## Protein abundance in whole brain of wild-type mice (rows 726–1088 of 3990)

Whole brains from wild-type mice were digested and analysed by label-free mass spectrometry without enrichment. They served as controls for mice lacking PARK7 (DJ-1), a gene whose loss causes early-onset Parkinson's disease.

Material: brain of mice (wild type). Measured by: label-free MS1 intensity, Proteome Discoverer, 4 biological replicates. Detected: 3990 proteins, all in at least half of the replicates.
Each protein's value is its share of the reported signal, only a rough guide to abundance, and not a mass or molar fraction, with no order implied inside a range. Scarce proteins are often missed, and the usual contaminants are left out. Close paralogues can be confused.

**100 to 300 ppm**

| gene name | description |
| --- | --- |
| Abr | Active breakpoint cluster region-related protein |
| Acaa2 | 3-ketoacyl-CoA thiolase, mitochondrial |
| Acad9 | Complex I assembly factor ACAD9, mitochondrial |
| Acat2 | Acetyl-CoA acetyltransferase, cytosolic |
| Acot9 | Acyl-coenzyme A thioesterase 9, mitochondrial |
| Actr1b | Beta-centractin |
| Adgrl1 | Adhesion G protein-coupled receptor L1 |
| Adh5 | Alcohol dehydrogenase class-3 |
| Agk | Acylglycerol kinase, mitochondrial |
| Ahcy | Adenosylhomocysteinase |
| Ahcyl2 | Putative adenosylhomocysteinase 3 |
| Ahsa1 | Activator of 90 kDa heat shock protein ATPase homolog 1 |
| Aifm1 | Apoptosis-inducing factor 1, mitochondrial |
| Ak3 | GTP:AMP phosphotransferase AK3, mitochondrial |
| Akap12 | A-kinase anchor protein 12 |
| Akr1b1 | Aldo-keto reductase family 1 member B1 |
| Akt3 | RAC-gamma serine/threonine-protein kinase |
| Alcam | CD166 antigen |
| Aldh1b1 | Aldehyde dehydrogenase X, mitochondrial |
| Ank1 | Ankyrin-1 |
| Anxa7 | Annexin A7 |
| Ap2s1 | AP-2 complex subunit sigma |
| Apmap | Adipocyte plasma membrane-associated protein |
| Apoa1 | Apolipoprotein A-I |
| App | Amyloid-beta precursor protein |
| Appl1 | DCC-interacting protein 13-alpha |
| Aqp4 | Aquaporin-4 |
| Arf5 | ADP-ribosylation factor 5 |
| Arhgap1 | Rho GTPase-activating protein 1 |
| Arhgef2 | Rho guanine nucleotide exchange factor 2 |
| Arl8b | ADP-ribosylation factor-like protein 8B |
| Arpc3 | Actin-related protein 2/3 complex subunit 3 |
| Arpc5 | Actin-related protein 2/3 complex subunit 5 |
| Arpc5l | Actin-related protein 2/3 complex subunit 5-like protein |
| Atic | Bifunctional purine biosynthesis protein ATIC |
| Atp5mg | ATP synthase F(0) complex subunit g, mitochondrial |
| Auh | Methylglutaconyl-CoA hydratase, mitochondrial |
| Bpnt1 | 3'(2'),5'-bisphosphate nucleotidase 1 |
| Ca8 | Carbonic anhydrase-related protein |
| Cadm1 | Cell adhesion molecule 1 |
| Camk4 | Calcium/calmodulin-dependent protein kinase type IV |
| Camkk2 | Calcium/calmodulin-dependent protein kinase kinase 2 |
| Capn2 | Calpain-2 catalytic subunit |
| Cask | Peripheral plasma membrane protein CASK |
| Cd200 | OX-2 membrane glycoprotein |
| Cd47 | Leukocyte surface antigen CD47 |
| Cdc37 | Hsp90 co-chaperone Cdc37 |
| Cds2 | Phosphatidate cytidylyltransferase 2 |
| Chchd3 | MICOS complex subunit Mic19 |
| Chchd6 | MICOS complex subunit Mic25 |
| Clu | Clusterin |
| Cmpk1 | UMP-CMP kinase |
| Cnrip1 | CB1 cannabinoid receptor-interacting protein 1 |
| Cops2 | COP9 signalosome complex subunit 2 |
| Cops4 | COP9 signalosome complex subunit 4 |
| Cops6 | COP9 signalosome complex subunit 6 |
| Coro1c | Coronin-1C |
| Cox6b1 | Cytochrome c oxidase subunit 6B1 |
| Csde1 | Cold shock domain-containing protein E1 |
| Csnk2a1 | Casein kinase II subunit alpha |
| Cspg5 | Chondroitin sulfate proteoglycan 5 |
| Cst3 | Cystatin-C |
| Ctnnd2 | Catenin delta-2 |
| Ctsb | Cathepsin B |
| Ctsd | Cathepsin D |
| Dbnl | Drebrin-like protein |
| Ddb1 | DNA damage-binding protein 1 |
| Ddx1 | ATP-dependent RNA helicase DDX1 |
| Ddx3x | ATP-dependent RNA helicase DDX3X |
| Dhx9 | ATP-dependent RNA helicase A |
| Dlg1 | Disks large homolog 1 |
| Dlg3 | Disks large homolog 3 |
| Dmtn | Dematin |
| Dnaja1 | DnaJ homolog subfamily A member 1 |
| Dnajc11 | DnaJ homolog subfamily C member 11 |
| Dpp10 | Inactive dipeptidyl peptidase 10 |
| Dst | Dystonin |
| Dusp3 | Dual specificity protein phosphatase 3 |
| Dync1i1 | Cytoplasmic dynein 1 intermediate chain 1 |
| Dync1li2 | Cytoplasmic dynein 1 light intermediate chain 2 |
| Dynlrb1 | Dynein light chain roadblock-type 1 |
| Eci1 | Enoyl-CoA delta isomerase 1, mitochondrial |
| Eef1a2 | Elongation factor 1-alpha 2 |
| Ehd1 | EH domain-containing protein 1 |
| Eif2s1 | Eukaryotic translation initiation factor 2 subunit 1 |
| Eif2s3x | Eukaryotic translation initiation factor 2 subunit 3, X-linked |
| Eif3a | Eukaryotic translation initiation factor 3 subunit A |
| Eif4a1 | Eukaryotic initiation factor 4A-I |
| Eif4a3 | Eukaryotic initiation factor 4A-III |
| Eif4h | Eukaryotic translation initiation factor 4H |
| Elavl1 | ELAV-like protein 1 |
| Elob | Elongin-B |
| Eloc | Elongin-C |
| Endod1 | Endonuclease domain-containing 1 protein |
| Eps15l1 | Epidermal growth factor receptor substrate 15-like 1 |
| Ermn | Ermin |
| Esd | S-formylglutathione hydrolase |
| Etfdh | Electron transfer flavoprotein-ubiquinone oxidoreductase, mitochondrial |
| Fabp3 | Fatty acid-binding protein, heart |
| Farp1 | FERM, ARHGEF and pleckstrin domain-containing protein 1 |
| Fbxo2 | F-box only protein 2 |
| Fgg | Fibrinogen gamma chain |
| Fkbp4 | Peptidyl-prolyl cis-trans isomerase FKBP4 |
| Flot1 | Flotillin-1 |
| Flot2 | Flotillin-2 |
| Fus | RNA-binding protein FUS |
| Fxyd6 | FXYD domain-containing ion transport regulator 6 |
| G3bp2 | Ras GTPase-activating protein-binding protein 2 |
| Gabbr1 | Gamma-aminobutyric acid type B receptor subunit 1 |
| Ganab | Neutral alpha-glucosidase AB |
| Gars1 | Glycine--tRNA ligase |
| Gdap1 | Ganglioside-induced differentiation-associated protein 1 |
| Git1 | ARF GTPase-activating protein GIT1 |
| Gk | Glycerol kinase |
| Glo1 | Lactoylglutathione lyase |
| Glrx3 | Glutaredoxin-3 |
| Gmfb | Glia maturation factor beta |
| Gmps | GMP synthase [glutamine-hydrolyzing] |
| Gnaq | Guanine nucleotide-binding protein G(q) subunit alpha |
| Gnas | Guanine nucleotide-binding protein G(s) subunit alpha isoforms short |
| Gnaz | Guanine nucleotide-binding protein G(z) subunit alpha |
| Gnb5 | Guanine nucleotide-binding protein subunit beta-5 |
| Grhpr | Glyoxylate reductase/hydroxypyruvate reductase |
| Gria1 | Glutamate receptor 1 |
| Grid2 | Glutamate receptor ionotropic, delta-2 |
| Gsn | Gelsolin |
| Gsta4 | Glutathione S-transferase A4 |
| Gsto1 | Glutathione S-transferase omega-1 |
| H1-0 | Histone H1.0 |
| Hacd3 | Very-long-chain (3R)-3-hydroxyacyl-CoA dehydratase 3 |
| Hagh | Hydroxyacylglutathione hydrolase, mitochondrial |
| Hars1 | Histidine--tRNA ligase, cytoplasmic |
| Hibch | 3-hydroxyisobutyryl-CoA hydrolase, mitochondrial |
| Hnrnpm | Heterogeneous nuclear ribonucleoprotein M |
| Hnrnpul2 | Heterogeneous nuclear ribonucleoprotein U-like protein 2 |
| Hp1bp3 | Heterochromatin protein 1-binding protein 3 |
| Hsd17b11 | Estradiol 17-beta-dehydrogenase 11 |
| Hspa2 | Heat shock-related 70 kDa protein 2 |
| Icam5 | Intercellular adhesion molecule 5 |
| Ilf2 | Interleukin enhancer-binding factor 2 |
| Ilf3 | Interleukin enhancer-binding factor 3 |
| Impact | Protein IMPACT |
| Iscu | Iron-sulfur cluster assembly enzyme ISCU |
| Itpa | Inosine triphosphate pyrophosphatase |
| Itsn1 | Intersectin-1 |
| Kcna2 | Potassium voltage-gated channel subfamily A member 2 |
| Kcnab2 | Voltage-gated potassium channel subunit beta-2 |
| Kcnma1 | Calcium-activated potassium channel subunit alpha-1 |
| Kgd4 | Alpha-ketoglutarate dehydrogenase component 4 |
| Kif1a | Kinesin-like protein KIF1A |
| Kif2a | Kinesin-like protein KIF2A |
| Kif5b | Kinesin-1 heavy chain |
| Klc1 | Kinesin light chain 1 |
| L1cam | Neural cell adhesion molecule L1 |
| Lap3 | Cytosol aminopeptidase |
| Lgi1 | Leucine-rich glioma-inactivated protein 1 |
| Lmnb2 | Lamin-B2 |
| Lta4h | Leukotriene A-4 hydrolase |
| Ly6h | Lymphocyte antigen 6H |
| Macroh2a2 | Core histone macro-H2A.2 |
| Maoa | Amine oxidase [flavin-containing] A |
| Map1lc3b | Microtubule-associated protein 1 light chain 3 beta |
| Mapk3 | Mitogen-activated protein kinase 3 |
| Me1 | NADP-dependent malic enzyme |
| Me3 | NADP-dependent malic enzyme, mitochondrial |
| Msn | Moesin |
| Mtatp8 | ATP synthase F(0) complex subunit 8 |
| Mtch2 | Mitochondrial carrier homolog 2 |
| Mtcl3 | Microtubule cross-linking factor 3 |
| Mtco1 | Cytochrome c oxidase subunit 1 |
| Mthfd1 | C-1-tetrahydrofolate synthase, cytoplasmic |
| Mthfd1l | Monofunctional C1-tetrahydrofolate synthase, mitochondrial |
| Mtnd5 | NADH-ubiquinone oxidoreductase chain 5 |
| Myh14 | Myosin-14 |
| Nap1l1 | Nucleosome assembly protein 1-like 1 |
| Nars1 | Asparagine--tRNA ligase, cytoplasmic |
| Ncan | Neurocan core protein |
| Ndrg1 | Protein NDRG1 |
| Ndrg3 | Protein NDRG3 |
| Ndufa12 | NADH dehydrogenase [ubiquinone] 1 alpha subcomplex subunit 12 |
| Ndufa2 | NADH dehydrogenase [ubiquinone] 1 alpha subcomplex subunit 2 |
| Ndufa6 | NADH dehydrogenase [ubiquinone] 1 alpha subcomplex subunit 6 |
| Ndufab1 | Acyl carrier protein, mitochondrial |
| Ndufb11 | NADH dehydrogenase [ubiquinone] 1 beta subcomplex subunit 11, mitochondrial |
| Ndufb3 | NADH dehydrogenase [ubiquinone] 1 beta subcomplex subunit 3 |
| Ndufb5 | NADH dehydrogenase [ubiquinone] 1 beta subcomplex subunit 5, mitochondrial |
| Ndufb8 | NADH dehydrogenase [ubiquinone] 1 beta subcomplex subunit 8, mitochondrial |
| Ndufb9 | NADH dehydrogenase [ubiquinone] 1 beta subcomplex subunit 9 |
| Ndufc2 | NADH dehydrogenase [ubiquinone] 1 subunit C2 |
| Ndufs5 | NADH dehydrogenase [ubiquinone] iron-sulfur protein 5 |
| Ndufs8 | NADH dehydrogenase [ubiquinone] iron-sulfur protein 8, mitochondrial |
| Nf1 | Neurofibromin |
| Nono | Non-POU domain-containing octamer-binding protein |
| Nrxn1 | Neurexin-1 |
| Oat | Ornithine aminotransferase, mitochondrial |
| Ogt | UDP-N-acetylglucosamine--peptide N-acetylglucosaminyltransferase 110 kDa subunit |
| Ola1 | Obg-like ATPase 1 |
| Pacs1 | Phosphofurin acidic cluster sorting protein 1 |
| Pafah1b2 | Platelet-activating factor acetylhydrolase IB subunit alpha2 |
| Pcbp2 | Poly(rC)-binding protein 2 |
| Pcca | Propionyl-CoA carboxylase alpha chain, mitochondrial |
| Pccb | Propionyl-CoA carboxylase beta chain, mitochondrial |
| Pdcd6ip | Programmed cell death 6-interacting protein |
| Pde1b | Dual specificity calcium/calmodulin-dependent 3',5'-cyclic nucleotide phosphodiesterase 1B |
| Pdia6 | Protein disulfide-isomerase A6 |
| Pdxp | Chronophin |
| Pip4k2b | Phosphatidylinositol 5-phosphate 4-kinase type-2 beta |
| Pip5k1c | Phosphatidylinositol 4-phosphate 5-kinase type-1 gamma |
| Pls3 | Plastin-3 |
| Ppa2 | Inorganic pyrophosphatase 2, mitochondrial |
| Ppm1a | Protein phosphatase 1A |
| Ppp1cb | Serine/threonine-protein phosphatase PP1-beta catalytic subunit |
| Ppp1cc | Serine/threonine-protein phosphatase PP1-gamma catalytic subunit |
| Ppp2r5e | Serine/threonine-protein phosphatase 2A 56 kDa regulatory subunit epsilon isoform |
| Ppp5c | Serine/threonine-protein phosphatase 5 |
| Prep | Prolyl endopeptidase |
| Prepl | Prolyl endopeptidase-like |
| Prkar1a | cAMP-dependent protein kinase type I-alpha regulatory subunit |
| Prps1 | Ribose-phosphate pyrophosphokinase 1 |
| Prpsap2 | Phosphoribosyl pyrophosphate synthase-associated protein 2 |
| Psip1 | PC4 and SFRS1-interacting protein |
| Psma1 | Proteasome subunit alpha type-1 |
| Psmb1 | Proteasome subunit beta type-1 |
| Psmb5 | Proteasome subunit beta type-5 |
| Psmc1 | 26S proteasome regulatory subunit 4 |
| Psmc2 | 26S proteasome regulatory subunit 7 |
| Psmc3 | 26S proteasome regulatory subunit 6A |
| Psmc4 | 26S proteasome regulatory subunit 6B |
| Psmc6 | 26S proteasome regulatory subunit 10B |
| Psmd11 | 26S proteasome non-ATPase regulatory subunit 11 |
| Psmd3 | 26S proteasome non-ATPase regulatory subunit 3 |
| Psmd6 | 26S proteasome non-ATPase regulatory subunit 6 |
| Ptgr3 | Prostaglandin reductase-3 |
| Ptma | Prothymosin alpha |
| Ptms | Parathymosin |
| Ptpa | Serine/threonine-protein phosphatase 2A activator |
| Purb | Transcriptional regulator protein Pur-beta |
| Pzp | Pregnancy zone protein |
| Qars1 | Glutamine--tRNA ligase |
| Rab5a | Ras-related protein Rab-5A |
| Rad23b | UV excision repair protein RAD23 homolog B |
| Rap1gap | Rap1 GTPase-activating protein 1 |
| Rap2b | Ras-related protein Rap-2b |
| Rdx | Radixin |
| Rhob | Rho-related GTP-binding protein RhoB |
| Rhoc | Rho-related GTP-binding protein RhoC |
| Rhog | Rho-related GTP-binding protein RhoG |
| Rnh1 | Ribonuclease inhibitor |
| Rpl10a | Large ribosomal subunit protein uL1 |
| Rpl17 | Large ribosomal subunit protein uL22 |
| Rpl18 | Large ribosomal subunit protein eL18 |
| Rpl22 | Large ribosomal subunit protein eL22 |
| Rpl27 | Large ribosomal subunit protein eL27 |
| Rpl3 | Large ribosomal subunit protein uL3 |
| Rpl4 | Large ribosomal subunit protein uL4 |
| Rpl5 | Large ribosomal subunit protein uL18 |
| Rpl6 | Large ribosomal subunit protein eL6 |
| Rpn1 | Dolichyl-diphosphooligosaccharide--protein glycosyltransferase subunit 1 |
| Rpn2 | Dolichyl-diphosphooligosaccharide--protein glycosyltransferase subunit 2 |
| Rps11 | Small ribosomal subunit protein uS17 |
| Rps12 | Small ribosomal subunit protein eS12 |
| Rps14 | Small ribosomal subunit protein uS11 |
| Rps18 | Small ribosomal subunit protein uS13 |
| Rps2 | Small ribosomal subunit protein uS5 |
| Rps20 | Small ribosomal subunit protein uS10 |
| Rps28 | Small ribosomal subunit protein eS28 |
| Rps4x | Small ribosomal subunit protein eS4 |
| Rps9 | Small ribosomal subunit protein uS4 |
| Ryr2 | Ryanodine receptor 2 |
| Sbf1 | Myotubularin-related protein 5 |
| Scg2 | Secretogranin-2 |
| Scp2 | Sterol carrier protein 2 |
| Sec22b | Vesicle-trafficking protein SEC22b |
| Septin2 | Septin-2 |
| Septin4 | Septin-4 |
| Serbp1 | SERPINE1 mRNA-binding protein 1 |
| Serpina3k | Serine protease inhibitor A3K |
| Sh3bgrl3 | SH3 domain-binding glutamic acid-rich-like protein 3 |
| Sh3kbp1 | SH3 domain-containing kinase-binding protein 1 |
| Shank3 | SH3 and multiple ankyrin repeat domains protein 3 |
| Slc12a2 | Solute carrier family 12 member 2 |
| Slc17a6 | Vesicular glutamate transporter 2 |
| Slc1a4 | Neutral amino acid transporter A |
| Slc2a3 | Solute carrier family 2, facilitated glucose transporter member 3 |
| Slc4a10 | Sodium-driven chloride bicarbonate exchanger |
| Slc6a17 | Sodium-dependent neutral amino acid transporter SLC6A17 |
| Slc8a1 | Sodium/calcium exchanger 1 |
| Snap47 | Synaptosomal-associated protein 47 |
| Sncg | Gamma-synuclein |
| Snd1 | Staphylococcal nuclease domain-containing protein 1 |
| Snta1 | Alpha-1-syntrophin |
| Spr | Sepiapterin reductase |
| Srgap3 | SLIT-ROBO Rho GTPase-activating protein 3 |
| Srsf1 | Serine/arginine-rich splicing factor 1 |
| Strap | Serine-threonine kinase receptor-associated protein |
| Strn | Striatin |
| Syngr1 | Synaptogyrin-1 |
| Syngr3 | Synaptogyrin-3 |
| Synpo | Synaptopodin |
| Tapt1 | Transmembrane anterior posterior transformation protein 1 |
| Tbcb | Tubulin-folding cofactor B |
| Tceal3 | Transcription elongation factor A protein-like 3 |
| Thop1 | Thimet oligopeptidase |
| Tln1 | Talin-1 |
| Tomm40 | Mitochondrial import receptor subunit TOM40 homolog |
| Tpd52l2 | Tumor protein D54 |
| Trim28 | Transcription intermediary factor 1-beta |
| Tst | Thiosulfate sulfurtransferase |
| Twf2 | Twinfilin-2 |
| Txnl1 | Thioredoxin-like protein 1 |
| Ube2o | (E3-independent) E2 ubiquitin-conjugating enzyme UBE2O |
| Ubqln2 | Ubiquilin-2 |
| Uso1 | General vesicular transport factor p115 |
| Usp7 | Ubiquitin carboxyl-terminal hydrolase 7 |
| Usp9x | Ubiquitin carboxyl-terminal hydrolase 9X |
| Vars1 | Valine--tRNA ligase |
| Vat1 | Synaptic vesicle membrane protein VAT-1 homolog |
| Vcan | Versican core protein |
| Wars1 | Tryptophan--tRNA ligase, cytoplasmic |
| Xpo1 | Exportin-1 |
| Ykt6 | Synaptobrevin homolog YKT6 |
| Zc3h18 | Zinc finger CCCH domain-containing protein 18 |

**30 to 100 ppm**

| gene | description |
| --- | --- |
| Abcf2 | ATP-binding cassette sub-family F member 2 |
| Actn2 | Alpha-actinin-2 |
| Adss2 | Adenylosuccinate synthetase isozyme 2 |
| Arhgef7 | Rho guanine nucleotide exchange factor 7 |
| Atox1 | Copper transport protein ATOX1 |
| Cbx3 | Chromobox protein homolog 3 |
| Cryab | Alpha-crystallin B chain |
| Cul3 | Cullin-3 |
| Daam1 | Disheveled-associated activator of morphogenesis 1 |
| Enpp6 | Glycerophosphocholine cholinephosphodiesterase ENPP6 |
| Grm3 | Metabotropic glutamate receptor 3 |
| Itpka | Inositol-trisphosphate 3-kinase A |
| Myh11 | Myosin-11 |
| Naca | Nascent polypeptide-associated complex subunit alpha, muscle-specific form |
| Nceh1 | Neutral cholesterol ester hydrolase 1 |
| Ncoa5 | Nuclear receptor coactivator 5 |
| Ncs1 | Neuronal calcium sensor 1 |
| Nipsnap2 | Protein NipSnap homolog 2 |
| Oga | Protein O-GlcNAcase |
| Pacsin2 | Protein kinase C and casein kinase substrate in neurons protein 2 |
| Pdk3 | [Pyruvate dehydrogenase (acetyl-transferring)] kinase isozyme 3, mitochondrial |
| Ppib | Peptidyl-prolyl cis-trans isomerase B |
| Prxl2a | Peroxiredoxin-like 2A |
| Ptpn11 | Tyrosine-protein phosphatase non-receptor type 11 |
| Qki | KH domain-containing RNA-binding protein QKI |
| Ranbp1 | Ran-specific GTPase-activating protein |
| Rdh11 | Retinol dehydrogenase 11 |
| Rpl10 | Large ribosomal subunit protein uL16 |
| Rpl13a | Large ribosomal subunit protein uL13 |
| Rplp1 | Large ribosomal subunit protein P1 |
| Rps7 | Small ribosomal subunit protein eS7 |
| Safb | Scaffold attachment factor B1 |
| Sf3b3 | Splicing factor 3B subunit 3 |
| Slc25a25 | Mitochondrial adenyl nucleotide antiporter SLC25A25 |
| Srr | Serine racemase |
| Syne1 | Nesprin-1 |
| Tial1 | Nucleolysin TIAR |
| Trio | Triple functional domain protein |
| Twf1 | Twinfilin-1 |
| Ube2l3 | Ubiquitin-conjugating enzyme E2 L3 |
| Usp14 | Ubiquitin carboxyl-terminal hydrolase 14 |